Vitis vinifera VIT_13s0019g00550, ADF-H domain-containing protein [F6HN87]

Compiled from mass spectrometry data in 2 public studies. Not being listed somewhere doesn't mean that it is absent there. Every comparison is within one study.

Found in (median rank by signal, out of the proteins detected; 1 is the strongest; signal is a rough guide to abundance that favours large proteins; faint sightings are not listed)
- leaf petiole (Vitis vinifera with Grapevine red blotch virus); #550 of 4000 (1 study)
- leaf petiole; #610 of 3900 (1 study)
- leaf (Vitis vinifera with Grapevine red blotch virus); #1300 of 3000 (1 study)
- leaf; #1200 of 2900 (1 study)
- young leaf; #1700 of 2400 (1 study)

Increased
- veraison vs pre-veraison — berry mesocarp of Niagara Rosada grapevine — 3.7x (n=3)
- post-veraison vs pre-veraison — berry mesocarp of Niagara Rosada grapevine — 5.7x (n=3)
- post-veraison vs veraison — berry mesocarp of Niagara Rosada grapevine — 1.6x (n=3)